QUA2, Probable pectin methyltransferase QUA2, Arabidopsis thaliana

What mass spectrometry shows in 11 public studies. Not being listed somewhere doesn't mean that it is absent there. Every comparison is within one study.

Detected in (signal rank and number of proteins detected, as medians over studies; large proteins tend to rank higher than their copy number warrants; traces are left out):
- root — no. 3400 of 6400 (2 studies, 2900 to 3900)
- seedling — no. 3200 of 5000 (5 studies, 1800 to 4400)
- whole plant — no. 6000 of 10000 (1 study)

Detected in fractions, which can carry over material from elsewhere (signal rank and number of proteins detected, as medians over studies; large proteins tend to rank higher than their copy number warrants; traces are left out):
- seed, polysomes — no. 1800 of 6400 (1 study)

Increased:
- roots of 14-day-old Arabidopsis thaliana seedlings grown on MS Gelzan plates | proUBQ10::sfGFP-MfnG (OMY-producing) vs wild type | 1.7-fold (n=3)

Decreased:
- seeds of Arabidopsis thaliana accession Cvi-0 | imbibed (48 h) vs after-ripened seeds, monosomal fraction | 8.3-fold (n=3)
- seeds of Arabidopsis thaliana accession Cvi-0 vs seeds of Arabidopsis thaliana accession Col-0 | Cvi-0 vs Col-0, imbibed seeds, monosomal fraction | 3.9-fold (n=3)
- seeds of Arabidopsis thaliana accession Cvi-0 vs seeds of Arabidopsis thaliana accession Col-0 | Cvi-0 vs Col-0, imbibed seeds, polysomal fraction | 4.6-fold (n=3)
- whole seedlings of Arabidopsis thaliana Col-0 grown 3 days in the dark | 72 h white light vs 0 h (etiolated) | 1.5-fold (n=3)
- Arabidopsis thaliana plants | carbon starvation vs control with carbon, in atg7 knockout | 1.9-fold (n=4)
- Arabidopsis thaliana plants | carbon starvation vs control with carbon, in atg8 nine-gene mutant | 2.1-fold (n=4)

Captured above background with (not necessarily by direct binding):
- click-enriched newly synthesized proteins from Arabidopsis thaliana seedlings | AHA-labelled click enrichment vs no-AHA control | 5.1-fold (n=4)